**Protein content of human Jurkat T-cell leukaemia cells (1 to 249 of 7745)**

Jurkat is a human T-cell acute lymphoblastic leukaemia line, widely used as a model of T lymphocytes. These cells were grown in culture and exposed for 4 hours to either DMSO vehicle or one of two experimental compounds, ALV1 or ALV2, and all conditions are combined here. The compounds are molecular glues that bind cereblon, the substrate adaptor of the CRL4 ubiquitin ligase, and redirect it to tag the zinc-finger transcription factor Helios for degradation by the proteasome.

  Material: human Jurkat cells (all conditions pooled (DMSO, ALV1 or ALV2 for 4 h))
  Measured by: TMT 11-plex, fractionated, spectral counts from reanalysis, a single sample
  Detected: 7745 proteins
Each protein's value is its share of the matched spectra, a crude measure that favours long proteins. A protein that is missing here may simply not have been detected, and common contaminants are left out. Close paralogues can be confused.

  ACTB Actin, cytoplasmic 1 [0.53%]
  HSP90AB1 Heat shock protein HSP 90-beta [0.46%]
  TUBB Tubulin beta chain [0.4%]
  HSPA8 Heat shock cognate 71 kDa protein [0.39%]
  MYH9 Myosin-9 [0.37%]
  GAPDH Glyceraldehyde-3-phosphate dehydrogenase [0.32%]
  TUBA1B Tubulin alpha-1B chain [0.31%]
  LCP1 Plastin-2 [0.29%]
  SPTBN1 Spectrin beta chain, non-erythrocytic 1 [0.25%]
  PGK1 Phosphoglycerate kinase 1 [0.24%]
  HSPD1 60 kDa heat shock protein, mitochondrial [0.24%]
  EEF2 Elongation factor 2 [0.24%]
  SPTAN1 Spectrin alpha chain, non-erythrocytic 1 [0.23%]
  ENO1 Alpha-enolase [0.23%]
  PRKDC DNA-dependent protein kinase catalytic subunit [0.23%]
  PKM Pyruvate kinase PKM [0.21%]
  HSP90AA1 Heat shock protein HSP 90-alpha [0.21%]
  PPIA Peptidyl-prolyl cis-trans isomerase A [0.21%]
  FLNA Filamin-A [0.21%]
  DYNC1H1 Cytoplasmic dynein 1 heavy chain 1 [0.2%]
  YWHAE 14-3-3 protein epsilon [0.2%]
  MSN Moesin [0.19%]
  FLNB Filamin-B [0.18%]
  HNRNPM Heterogeneous nuclear ribonucleoprotein M [0.18%]
  CCT8 T-complex protein 1 subunit theta [0.17%]
  CCT5 T-complex protein 1 subunit epsilon [0.17%]
  HSPA4 Heat shock 70 kDa protein 4 [0.16%]
  TLN1 Talin-1 [0.16%]
  EEF1A1 Elongation factor 1-alpha 1 [0.16%]
  CCT3 T-complex protein 1 subunit gamma [0.15%]
  HNRNPH1 Heterogeneous nuclear ribonucleoprotein H [0.15%]
  STIP1 Stress-induced-phosphoprotein 1 [0.15%]
  HNRNPA2B1 Heterogeneous nuclear ribonucleoproteins A2/B1 [0.14%]
  PFN1 Profilin-1 [0.14%]
  EIF4A1 Eukaryotic initiation factor 4A-I [0.14%]
  MACF1 Microtubule-actin cross-linking factor 1, isoforms 1/2/3/4/5 [0.14%]
  ALDOA Fructose-bisphosphate aldolase A [0.14%]
  PCBP1 Poly(rC)-binding protein 1 [0.14%]
  LDHB L-lactate dehydrogenase B chain [0.13%]
  CLTC Clathrin heavy chain 1 [0.13%]
  HNRNPK Heterogeneous nuclear ribonucleoprotein K [0.13%]
  SNRNP200 U5 small nuclear ribonucleoprotein 200 kDa helicase [0.13%]
  H2BC5 Histone H2B type 1-D [0.13%]
  XRCC5 X-ray repair cross-complementing protein 5 [0.13%]
  TCP1 T-complex protein 1 subunit alpha [0.13%]
  CCT2 T-complex protein 1 subunit beta [0.13%]
  SFPQ Splicing factor, proline- and glutamine-rich [0.12%]
  DHX9 ATP-dependent RNA helicase A [0.12%]
  NONO Non-POU domain-containing octamer-binding protein [0.12%]
  CCT7 T-complex protein 1 subunit eta [0.12%]
  LDHA L-lactate dehydrogenase A chain [0.12%]
  HNRNPU Heterogeneous nuclear ribonucleoprotein U [0.12%]
  RNF213 E3 ubiquitin-protein ligase RNF213 [0.12%]
  NCL Nucleolin [0.12%]
  VCP Transitional endoplasmic reticulum ATPase [0.12%]
  ADA Adenosine deaminase [0.12%]
  RANBP2 E3 SUMO-protein ligase RanBP2 [0.12%]
  ACLY ATP-citrate synthase [0.12%]
  TOP2A DNA topoisomerase 2-alpha [0.12%]
  PLEC Plectin [0.12%]
  TKT Transketolase [0.11%]
  NASP Nuclear autoantigenic sperm protein [0.11%]
  LMNB1 Lamin-B1 [0.11%]
  PRPF8 Pre-mRNA-processing-splicing factor 8 [0.11%]
  CAD Multifunctional protein CAD [0.11%]
  VIM Vimentin [0.11%]
  ATP5F1B ATP synthase F(1) complex subunit beta, mitochondrial [0.11%]
  UBA1 Ubiquitin-like modifier-activating enzyme 1 [0.11%]
  WDR1 WD repeat-containing protein 1 [0.11%]
  DDX17 Probable ATP-dependent RNA helicase DDX17 [0.11%]
  HUWE1 E3 ubiquitin-protein ligase HUWE1 [0.11%]
  DDX3X ATP-dependent RNA helicase DDX3X [0.11%]
  HNRNPL Heterogeneous nuclear ribonucleoprotein L [0.11%]
  HNRNPA3 Heterogeneous nuclear ribonucleoprotein A3 [0.11%]
  PRDX1 Peroxiredoxin-1 [0.1%]
  XRCC6 X-ray repair cross-complementing protein 6 [0.1%]
  ANXA6 Annexin A6 [0.1%]
  ILF3 Interleukin enhancer-binding factor 3 [0.1%]
  PA2G4 Proliferation-associated protein 2G4 [0.1%]
  HSP90B1 Endoplasmin [0.1%]
  MATR3 Matrin-3 [0.1%]
  ATIC Bifunctional purine biosynthesis protein ATIC [0.1%]
  CCT4 T-complex protein 1 subunit delta [0.1%]
  PARP1 Poly [ADP-ribose] polymerase 1 [0.1%]
  UBR4 E3 ubiquitin-protein ligase UBR4 [0.098%]
  HNRNPA1 Heterogeneous nuclear ribonucleoprotein A1 [0.098%]
  SYNE2 Nesprin-2 [0.097%]
  SF3B1 Splicing factor 3B subunit 1 [0.097%]
  NUMA1 Nuclear mitotic apparatus protein 1 [0.096%]
  FASN Fatty acid synthase [0.096%]
  HSPA9 Stress-70 protein, mitochondrial [0.095%]
  MCM2 DNA replication licensing factor MCM2 [0.095%]
  HNRNPF Heterogeneous nuclear ribonucleoprotein F [0.095%]
  MTHFD1 C-1-tetrahydrofolate synthase, cytoplasmic [0.092%]
  CHD4 Chromodomain-helicase-DNA-binding protein 4 [0.092%]
  MDN1 Midasin [0.091%]
  EPRS1 Bifunctional glutamate/proline--tRNA ligase [0.091%]
  EIF5A Eukaryotic translation initiation factor 5A-1 [0.09%]
  VPS13C Intermembrane lipid transfer protein VPS13C [0.089%]
  GPI Glucose-6-phosphate isomerase [0.089%]
  MCM5 DNA replication licensing factor MCM5 [0.089%]
  SRRM2 Serine/arginine repetitive matrix protein 2 [0.089%]
  FKBP4 Peptidyl-prolyl cis-trans isomerase FKBP4 [0.088%]
  DOCK2 Dedicator of cytokinesis protein 2 [0.087%]
  SF3B3 Splicing factor 3B subunit 3 [0.087%]
  GSTP1 Glutathione S-transferase P [0.087%]
  HSPA5 Endoplasmic reticulum chaperone BiP [0.086%]
  MYH10 Myosin-10 [0.086%]
  NPM1 Nucleophosmin [0.086%]
  IQGAP1 Ras GTPase-activating-like protein IQGAP1 [0.086%]
  KHSRP Far upstream element-binding protein 2 [0.086%]
  PCNA Proliferating cell nuclear antigen [0.086%]
  TRIM28 Transcription intermediary factor 1-beta [0.085%]
  RPL5 Large ribosomal subunit protein uL18 [0.085%]
  SUPT16H FACT complex subunit SPT16 [0.084%]
  PDIA4 Protein disulfide-isomerase A4 [0.084%]
  RACK1 Small ribosomal subunit protein RACK1 [0.084%]
  AARS1 Alanine--tRNA ligase, cytoplasmic [0.084%]
  ADAR Double-stranded RNA-specific adenosine deaminase [0.082%]
  EEF1G Elongation factor 1-gamma [0.082%]
  DDB1 DNA damage-binding protein 1 [0.082%]
  NUDC Nuclear migration protein nudC [0.082%]
  EIF3A Eukaryotic translation initiation factor 3 subunit A [0.081%]
  TPR Nucleoprotein TPR [0.081%]
  ARHGDIB Rho GDP-dissociation inhibitor 2 [0.081%]
  ATP5F1A ATP synthase F(1) complex subunit alpha, mitochondrial [0.081%]
  HMGB1 High mobility group protein B1 [0.081%]
  RPS3 Small ribosomal subunit protein uS3 [0.081%]
  CALR Calreticulin [0.08%]
  CCT6A T-complex protein 1 subunit zeta [0.08%]
  CORO1A Coronin-1A [0.079%]
  DIAPH1 Protein diaphanous homolog 1 [0.079%]
  DHX15 ATP-dependent RNA helicase DHX15 [0.079%]
  DDX46 Probable ATP-dependent RNA helicase DDX46 [0.079%]
  CAND1 Cullin-associated NEDD8-dissociated protein 1 [0.078%]
  MCM4 DNA replication licensing factor MCM4 [0.078%]
  RPS27A Ubiquitin-ribosomal protein eS31 fusion protein [0.078%]
  AKAP9 A-kinase anchor protein 9 [0.078%]
  ACTN4 Alpha-actinin-4 [0.077%]
  IMPDH2 Inosine-5'-monophosphate dehydrogenase 2 [0.077%]
  GDI2 Rab GDP dissociation inhibitor beta [0.077%]
  IPO5 Importin-5 [0.076%]
  MCM6 DNA replication licensing factor MCM6 [0.076%]
  HNRNPR Heterogeneous nuclear ribonucleoprotein R [0.075%]
  CENPF Centromere protein F [0.075%]
  DDX1 ATP-dependent RNA helicase DDX1 [0.075%]
  MAP1A Microtubule-associated protein 1A [0.075%]
  RPSA Small ribosomal subunit protein uS2 [0.074%]
  CKAP5 Cytoskeleton-associated protein 5 [0.074%]
  TAGLN2 Transgelin-2 [0.074%]
  GCN1 Stalled ribosome sensor GCN1 [0.073%]
  COPA Coatomer subunit alpha [0.073%]
  DARS1 Aspartate--tRNA ligase, cytoplasmic [0.072%]
  PABPC1 Polyadenylate-binding protein 1 [0.072%]
  GART Trifunctional purine biosynthetic protein adenosine-3 [0.072%]
  SND1 Staphylococcal nuclease domain-containing protein 1 [0.071%]
  GOLGB1 Golgin subfamily B member 1 [0.071%]
  RCC2 Protein RCC2 [0.07%]
  SAFB Scaffold attachment factor B1 [0.07%]
  CSE1L Exportin-2 [0.07%]
  LARS1 Leucine--tRNA ligase, cytoplasmic [0.069%]
  XPO1 Exportin-1 [0.069%]
  DDX39A ATP-dependent RNA helicase DDX39A [0.069%]
  AHCY Adenosylhomocysteinase [0.069%]
  ACTA2 Actin, aortic smooth muscle [0.068%]
  ARID1A AT-rich interactive domain-containing protein 1A [0.068%]
  CFL1 Cofilin-1 [0.067%]
  IARS1 Isoleucine--tRNA ligase, cytoplasmic [0.067%]
  PPA1 Inorganic pyrophosphatase [0.067%]
  SSRP1 FACT complex subunit SSRP1 [0.067%]
  RBMX RNA-binding motif protein, X chromosome [0.066%]
  SF3B2 Splicing factor 3B subunit 2 [0.066%]
  PGAM1 Phosphoglycerate mutase 1 [0.066%]
  UPF1 Regulator of nonsense transcripts 1 [0.066%]
  HNRNPC Heterogeneous nuclear ribonucleoproteins C1/C2 [0.065%]
  SMC4 Structural maintenance of chromosomes protein 4 [0.065%]
  DDX5 Probable ATP-dependent RNA helicase DDX5 [0.064%]
  TRRAP Transformation/transcription domain-associated protein [0.064%]
  IFI16 Gamma-interferon-inducible protein 16 [0.064%]
  PAICS Bifunctional phosphoribosylaminoimidazole carboxylase/phosphoribosylaminoimidazole succinocarboxamide synthetase [0.064%]
  USP14 Ubiquitin carboxyl-terminal hydrolase 14 [0.064%]
  PFKP ATP-dependent 6-phosphofructokinase, platelet type [0.064%]
  MCM3 DNA replication licensing factor MCM3 [0.064%]
  EFTUD2 116 kDa U5 small nuclear ribonucleoprotein component [0.064%]
  PSMD2 26S proteasome non-ATPase regulatory subunit 2 [0.063%]
  MCM7 DNA replication licensing factor MCM7 [0.063%]
  YBX1 Y-box-binding protein 1 [0.063%]
  CNOT1 CCR4-NOT transcription complex subunit 1 [0.063%]
  HSPH1 Heat shock protein 105 kDa [0.063%]
  LRPPRC Leucine-rich PPR motif-containing protein, mitochondrial [0.063%]
  AHNAK Neuroblast differentiation-associated protein AHNAK [0.063%]
  RPL4 Large ribosomal subunit protein uL4 [0.062%]
  SMC2 Structural maintenance of chromosomes protein 2 [0.062%]
  CAPZB F-actin-capping protein subunit beta [0.061%]
  FUBP1 Far upstream element-binding protein 1 [0.061%]
  TPP2 Tripeptidyl-peptidase 2 [0.061%]
  PAK2 Serine/threonine-protein kinase PAK 2 [0.061%]
  USP7 Ubiquitin carboxyl-terminal hydrolase 7 [0.061%]
  YWHAQ 14-3-3 protein theta [0.061%]
  RPS3A Small ribosomal subunit protein eS1 [0.061%]
  SMARCA5 SWI/SNF-related matrix-associated actin-dependent regulator of chromatin subfamily A member 5 [0.06%]
  ATP1A1 Sodium/potassium-transporting ATPase subunit alpha-1 [0.06%]
  ACACA Acetyl-CoA carboxylase 1 [0.06%]
  YWHAZ 14-3-3 protein zeta/delta [0.059%]
  EIF4G1 Eukaryotic translation initiation factor 4 gamma 1 [0.059%]
  TARS1 Threonine--tRNA ligase 1, cytoplasmic [0.059%]
  PRRC2C Protein PRRC2C [0.059%]
  NSUN2 RNA cytosine C(5)-methyltransferase NSUN2 [0.059%]
  RPL3 Large ribosomal subunit protein uL3 [0.059%]
  DPYSL2 Dihydropyrimidinase-related protein 2 [0.058%]
  NME2 Nucleoside diphosphate kinase B [0.058%]
  CSDE1 Cold shock domain-containing protein E1 [0.058%]
  GANAB Neutral alpha-glucosidase AB [0.058%]
  MDH2 Malate dehydrogenase, mitochondrial [0.058%]
  RBBP4 Histone-binding protein RBBP4 [0.058%]
  EIF4G2 Eukaryotic translation initiation factor 4 gamma 2 [0.058%]
  VARS1 Valine--tRNA ligase [0.058%]
  PDIA3 Protein disulfide-isomerase A3 [0.058%]
  SUPT6H Transcription elongation factor SPT6 [0.058%]
  PCM1 Pericentriolar material 1 protein [0.058%]
  PGD 6-phosphogluconate dehydrogenase, decarboxylating [0.058%]
  PSMA5 Proteasome subunit alpha type-5 [0.058%]
  MYO18A Unconventional myosin-XVIIIa [0.057%]
  KPNB1 Importin subunit beta-1 [0.057%]
  POLR2A DNA-directed RNA polymerase II subunit RPB1 [0.057%]
  RIF1 Telomere-associated protein RIF1 [0.057%]
  FUS RNA-binding protein FUS [0.057%]
  KARS1 Lysine--tRNA ligase [0.057%]
  EIF3C Eukaryotic translation initiation factor 3 subunit C [0.056%]
  PTBP1 Polypyrimidine tract-binding protein 1 [0.056%]
  PSMD1 26S proteasome non-ATPase regulatory subunit 1 [0.056%]
  SMC3 Structural maintenance of chromosomes protein 3 [0.056%]
  IGF2R Cation-independent mannose-6-phosphate receptor [0.056%]
  GMPS GMP synthase [glutamine-hydrolyzing] [0.056%]
  PHGDH D-3-phosphoglycerate dehydrogenase [0.056%]
  YLPM1 YLP motif-containing protein 1 [0.056%]
  HNRNPD Heterogeneous nuclear ribonucleoprotein D0 [0.056%]
  PFAS Phosphoribosylformylglycinamidine synthase [0.056%]
  MYO1G Unconventional myosin-Ig [0.055%]
  SON Protein SON [0.055%]
  MAP4 Microtubule-associated protein 4 [0.055%]
  FABP5 Fatty acid-binding protein 5 [0.055%]
  AHSA1 Activator of 90 kDa heat shock protein ATPase homolog 1 [0.055%]
  EEF1D Elongation factor 1-delta [0.054%]
  DNMT1 DNA (cytosine-5)-methyltransferase 1 [0.054%]
  EIF3B Eukaryotic translation initiation factor 3 subunit B [0.054%]
  QARS1 Glutamine--tRNA ligase [0.054%]
  U2SURP U2 snRNP-associated SURP motif-containing protein [0.054%]
  SMC1A Structural maintenance of chromosomes protein 1A [0.053%]

The most frequently detected proteins are cytoskeletal components (actin, tubulins, non-erythroid spectrins, filamins, myosin-9), chaperones such as HSP90, HSC70 and the CCT chaperonin subunits, and glycolytic enzymes. Plastin-2 (LCP1), an actin-bundling protein found mainly in leukocytes, ranks among the top entries, consistent with the lymphoid origin of these cells. Because the ranking is based on spectral counts, large proteins such as DNA-PKcs and cytoplasmic dynein heavy chain tend to place higher than their molar abundance would suggest.